## Protein composition of stomach from NSG mice [1-443 of 7092]

Whole stomachs were collected from immunodeficient NSG mice given vehicle, wild-type L-asparaginase or the Q59L variant and sampled over eight days. All of these conditions are pooled here. Asparaginase, a leukaemia drug, breaks down circulating asparagine; the Q59L variant has reduced activity against glutamine.

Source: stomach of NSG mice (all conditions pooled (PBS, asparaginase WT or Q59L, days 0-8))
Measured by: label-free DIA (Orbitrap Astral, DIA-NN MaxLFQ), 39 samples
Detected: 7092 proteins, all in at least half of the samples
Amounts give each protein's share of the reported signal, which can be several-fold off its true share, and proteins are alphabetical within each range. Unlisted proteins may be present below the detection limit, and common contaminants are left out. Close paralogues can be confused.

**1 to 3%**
Actb/Actg1 [P60710]
Actg2 [P63268]
Myh11 [O08638]
Tagln [P37804]

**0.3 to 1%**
Acta1 [P68134]
Atp5f1a [Q03265]
Atp5f1b [P56480]
Ca2 [P00920]
Ckb [Q04447]
Ckmt1 [P30275]
Cnn1 [Q08091]
Cox5b [P19536]
Des [P31001]
Eef1a1 [P10126]
Eno1 [P17182]
Flna [Q8BTM8]
Gapdh [P16858]
Gkn1 [Q9CR36]
Gkn2 [Q9CQS6]
H1-4 [P43274]
H2bc18 [Q64525]
H4c1 [P62806]
Hba [P01942]
Hbb-bs [A8DUK4]
Hsp90ab1 [P11499]
Hspa5 [P20029]
Krt19 [P19001]
Krt8 [P11679]
Mdh1 [P14152]
Mdh2 [P08249]
Mtco2 [P00405]
Myl6 [Q60605]
Myl9 [Q9CQ19]
Pgc [Q9D7R7]
Pkm [P52480]
Ppia [P17742]
Slc25a4 [P48962]
Slc25a5 [P51881]
Tpm1 [P58771]
Tpm2 [P58774]
Vim [P20152]

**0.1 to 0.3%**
Acadm [P45952]
Acat1 [Q8QZT1]
Aco2 [Q99KI0]
Actn1 [Q7TPR4]
Actn4 [P57780]
Ada [P03958]
Agr2 [O88312]
Ahnak [E9Q616]
Aldh6a1 [Q9EQ20]
Aldoa [P05064]
Anxa10 [Q9QZ10]
Anxa2 [P07356]
Anxa5 [P48036]
Anxa6 [P14824]
Arf5 [P84084]
Atp1a1 [Q8VDN2]
Atp4a [Q64436]
Atp4b [P50992]
Atp5f1c [Q91VR2]
Atp5mf [P56135]
Atp5po [Q9DB20]
Cald1 [E9QA15]
Calm1/Calm2/Calm3 [P0DP26]
Cav1 [P49817]
Cbr1 [P48758]
Cfl2 [P45591]
Chia [Q91XA9]
Col1a1 [P11087]
Col1a2 [Q01149]
Col6a2 [Q02788]
Col6a3 [E9PWQ3]
Cox4i1 [P19783]
Cox5a [P12787]
Cox7a2 [P48771]
Cs [Q9CZU6]
Csrp1 [P97315]
Ctsd [P18242]
Cycs [P62897]
Dstn [Q9R0P5]
Echs1 [Q8BH95]
Eef2 [P58252]
Eif4a1 [P60843]
Etfa [Q99LC5]
Etfb [Q9DCW4]
Fabp5 [Q05816]
Fh [P97807]
Flnc [Q8VHX6]
Ghrl [Q9EQX0]
Gpi [P06745]
Gsn [P13020]
Gsta1 [P13745]
Gstm1 [P10649]
Gsto1 [O09131]
Hadh [Q61425]
Hadha [Q8BMS1]
Hadhb [Q99JY0]
Hibadh [Q99L13]
Hnrnpa2b1 [O88569]
Hnrnpa3 [Q8BG05]
Hnrnpk [P61979]
Hsp90b1 [P08113]
Hspa8 [P63017]
Hspb1 [P14602]
Hspe1 [Q64433]
Idh2 [P54071]
Kdm2b [Q6P1G2]
Krt18 [P05784]
Ldha [P06151]
Ldhb [P16125]
Lgals2 [Q9CQW5]
Lgals7 [O54974]
Lman2 [Q9DBH5]
Lmna [P48678]
Lum [P51885]
Mif [P34884]
Msn [P26041]
Myh9 [Q8VDD5]
Mylk [Q6PDN3]
Ndufa4 [Q62425]
Nme1 [P15532]
Ogn [Q62000]
Oxct1 [Q9D0K2]
P4hb [P09103]
Pdia2 [D3Z6P0]
Pdia3 [P27773]
Pfn1 [P62962]
Pgam1 [Q9DBJ1]
Pgk1 [P09411]
Pgm5 [Q8BZF8]
Ppib [P24369]
Prdx1 [P35700]
Prdx2 [Q61171]
Prdx4 [O08807]
Prdx5 [P99029]
Ptgr1 [Q91YR9]
Rab1a [P62821]
Rack1 [P68040]
Rpl13a [P19253]
Rpl14 [Q9CR57]
Rpl17 [Q9CPR4]
Rpl18 [P35980]
Rpl27a [P14115]
Rpl6 [P47911]
Rplp2 [P99027]
Rps10 [P63325]
Rps16 [P14131]
Rps25 [P62852]
Rps27a [P62983]
Rps3 [P62908]
Rps3a [P97351]
Rps9 [Q6ZWN5]
Serpina1b [P22599]
Serpina3k [P07759]
Sfn [O70456]
Slc25a3 [Q8VEM8]
Tagln2 [Q9WVA4]
Tkt [P40142]
Tnnt3 [Q9QZ47]
Tpi1 [P17751]
Tpm3 [P21107]
Tuba1a [P68369]
Tuba4a [P68368]
Tubb4b [P68372]
Tufm [Q8BFR5]
Txn [P10639]
Uqcrc1 [Q9CZ13]
Uqcrc2 [Q9DB77]
Vcl [Q64727]
Vdac2 [Q60930]
Ywhae [P62259]
Ywhag [P61982]
Ywhaz [P63101]

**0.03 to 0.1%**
A4gnt [Q14BT6]
Acaa2 [Q8BWT1]
Acadl [P51174]
Acads [Q07417]
Acadvl [P50544]
Actr2 [P61161]
Actr3 [Q99JY9]
Ahcy [P50247]
Ahnak2 [A0A7N9VR94]
Aifm1 [Q9Z0X1]
Akr1a1 [Q9JII6]
Alb [P07724]
Aldh1a1 [P24549]
Aldh2 [P47738]
Aldh3a1 [P47739]
Anxa1 [P10107]
Anxa3 [O35639]
Anxa4 [P97429]
Aoc3 [O70423]
Apoa1 [Q00623]
Arf4 [P61750]
Arhgdia [Q99PT1]
Arl1 [P61211]
Arpc2 [Q9CVB6]
Arpc4 [P59999]
Aspn [Q99MQ4]
Atp2a2 [O55143]
Atp5f1d [Q9D3D9]
Atp5me [Q06185]
Atp5pb [Q9CQQ7]
Atp5pd [Q9DCX2]
Atp5pf [P97450]
Bcat2 [O35855]
Bckdha [P50136]
Bdh1 [Q80XN0]
Bgn [P28653]
Bpifb1 [Q61114]
C1qbp [O35658]
Calr [P14211]
Canx [P35564]
Cap1 [P40124]
Capza2 [P47754]
Cavin1 [O54724]
Cbr3 [Q8K354]
Cct2 [P80314]
Cdc42 [P60766]
Ces2c [Q91WG0]
Cfl1 [P18760]
Ckm [P07310]
Clic1 [Q9Z1Q5]
Clic6 [Q8BHB9]
Cltc [Q68FD5]
Clybl [Q8R4N0]
Cnn3 [Q9DAW9]
Col4a2 [P08122]
Col6a1 [Q04857]
Copa [Q8CIE6]
Coro1c [Q9WUM4]
Cotl1 [Q9CQI6]
Cox7a1 [P56392]
Cox7c [P17665]
Ctsb [P10605]
Ctse [P70269]
Cttn [Q60598]
Cyb5a [P56395]
Cyb5r3 [Q9DCN2]
Cyc1 [Q9D0M3]
Cyp2s1 [Q9DBX6]
Dbi [P31786]
Dbt [P53395]
Dcn [P28654]
Ddost [O54734]
Ddt [O35215]
Ddx3y [Q62095]
Decr1 [Q9CQ62]
Dlat [Q8BMF4]
Dld [O08749]
Dpysl2 [O08553]
Dync1h1 [Q9JHU4]
Eci1 [P42125]
Ehd2 [Q8BH64]
Esd [Q9R0P3]
Etfdh [Q921G7]
Ethe1 [Q9DCM0]
Evpl [Q9D952]
Ezr [P26040]
Fabp4 [P04117]
Fasn [P19096]
Fhl1 [P97447]
Fkbp1a [P26883]
Gdi2 [Q61598]
Glud1 [P26443]
Glul [P15105]
Gmds [Q8K0C9]
Gnb1 [P62874]
Got1 [P05201]
Got2 [P05202]
Gpx1 [P11352]
Gsta3 [P30115]
Gsta4 [P24472]
Gstk1 [Q9DCM2]
Gstm2 [P15626]
Gstp1 [P19157]
H1-0 [P10922]
H1-2 [P15864]
H1-5 [P43276]
H2az1/H2az2 [P0C0S6]
Hdlbp [Q8VDJ3]
Hibch [Q8QZS1]
Hk1 [P17710]
Hmgb1 [P63158]
Hnrnpa1 [P49312]
Hnrnpd [Q60668]
Hnrnpm [Q9D0E1]
Hsd17b10 [O08756]
Hsp90aa1 [P07901]
Hspa1b/Hspa1a [P17879]
Hspa9 [P38647]
Hspd1 [P63038]
Hspg2 [Q05793]
Idh1 [O88844]
Idh3a [Q9D6R2]
Idh3b [Q91VA7]
Ilk [O55222]
Immt [Q8CAQ8]
Impa1 [O55023]
Itgb1 [P09055]
Ivd [Q9JHI5]
Lasp1 [Q61792]
Lcp1 [Q61233]
Lpp [Q8BFW7]
Me1 [P06801]
Muc5ac [E9QAQ8]
Myl12b [Q3THE2]
Myo1c [Q9WTI7]
Myo1d [Q5SYD0]
Ncl [P09405]
Ndufa10 [Q99LC3]
Ndufa11 [Q9D8B4]
Ndufa12 [Q7TMF3]
Ndufa13 [Q9ERS2]
Ndufa6 [Q9CQZ5]
Ndufa8 [Q9DCJ5]
Ndufa9 [Q9DC69]
Ndufb10 [Q9DCS9]
Ndufb5 [Q9CQH3]
Ndufb6 [Q3UIU2]
Ndufb8 [Q9D6J5]
Ndufs1 [Q91VD9]
Ndufs2 [Q91WD5]
Ndufs3 [Q9DCT2]
Ndufs4 [Q9CXZ1]
Ndufs7 [Q9DC70]
Ndufs8 [Q8K3J1]
Ndufv1 [Q91YT0]
Ndufv2 [Q9D6J6]
Nid1 [P10493]
Nme2 [Q01768]
Nnt [Q61941]
Npm1 [Q61937]
Ogdh [Q60597]
Pacsin2 [Q9WVE8]
Palld [Q9ET54]
Pc [Q05920]
Pcbp1 [P60335]
Pccb [Q99MN9]
Pdha1 [P35486]
Pdhb [Q9D051]
Pdia4 [P08003]
Pdia6 [Q922R8]
Pdlim3 [O70209]
Pdlim7 [Q3TJD7]
Pebp1 [P70296]
Pgd [Q9DCD0]
Phb1 [P67778]
Phb2 [O35129]
Plec [Q9QXS1]
Postn [Q62009]
Ppp1cb [P62141]
Ppp2r1a [Q76MZ3]
Prdx3 [P20108]
Prdx6 [O08709]
Prelp [Q9JK53]
Psma7 [Q9Z2U0]
Psmb7 [P70195]
Ptma [P26350]
Ptms [Q9D0J8]
Pygb [Q8CI94]
Pygm [Q9WUB3]
Rab11b [P46638]
Rab35 [Q6PHN9]
Rab5a [Q9CQD1]
Ran [P62827]
Rbp2 [Q08652]
Rpl10a [P53026]
Rpl12 [P35979]
Rpl13 [P47963]
Rpl15 [Q9CZM2]
Rpl21 [O09167]
Rpl22 [P67984]
Rpl23a [P62751]
Rpl26 [P61255]
Rpl35 [Q6ZWV7]
Rpl35a [O55142]
Rpl36 [P47964]
Rpl38 [Q9JJI8]
Rpl4 [Q9D8E6]
Rpl5 [P47962]
Rpl7 [P14148]
Rpl7a [P12970]
Rpl9 [P51410]
Rplp0 [P14869]
Rpn1 [Q91YQ5]
Rpn2 [Q9DBG6]
Rps12 [P63323]
Rps13 [P62301]
Rps14 [P62264]
Rps15a [P62245]
Rps18 [P62270]
Rps19 [Q9CZX8]
Rps2 [P25444]
Rps21 [Q9CQR2]
Rps28 [P62858]
Rps4x [P62702]
Rps6 [P62754]
Rps7 [P62082]
Rps8 [P62242]
Rpsa [P14206]
Rrbp1 [Q99PL5]
Rsu1 [Q01730]
S100a10 [P08207]
Sar1b [Q9CQC9]
Sdha [Q8K2B3]
Sdhb [Q9CQA3]
Set [Q9EQU5]
Slc25a11 [Q9CR62]
Sod2 [P09671]
Sorbs2 [Q3UTJ2]
Sptan1 [P16546]
Sptbn1 [Q62261]
Sqor [Q9R112]
Sri [Q6P069]
St13 [Q99L47]
Stip1 [Q60864]
Sucla2 [Q9Z2I9]
Suclg1 [Q9WUM5]
Sult1c2 [Q9D939]
Synm [Q70IV5]
Taldo1 [Q93092]
Tgm2 [P21981]
Tln1 [P26039]
Tmsb4x [P20065]
Tns1 [E9Q0S6]
Tpm3-rs7 [D3Z2H9]
Tpt1 [P63028]
Tspan8 [Q8R3G9]
Tst [P52196]
Tubb5 [P99024]
Uba1 [Q02053]
Ube2n [P61089]
Ube2v2 [Q9D2M8]
Ugdh [O70475]
Uqcrb [Q9D855]
Uqcrfs1 [Q9CR68]
Vat1 [Q62465]
Vcp [Q01853]
Vdac1 [Q60932]
Vdac3 [Q60931]
Wdr1 [O88342]
Ywhab [Q9CQV8]

The stomach wall's smooth muscle dominates the list, with enteric gamma-actin, transgelin, myosin-11, calponin-1, tropomyosins and desmin. Mucosal markers include gastrokine-1 and gastrokine-2 from surface mucous cells, gastricsin from chief cells and the proton pump subunit ATP4A from parietal cells. Keratins 8 and 19 reflect the glandular epithelium.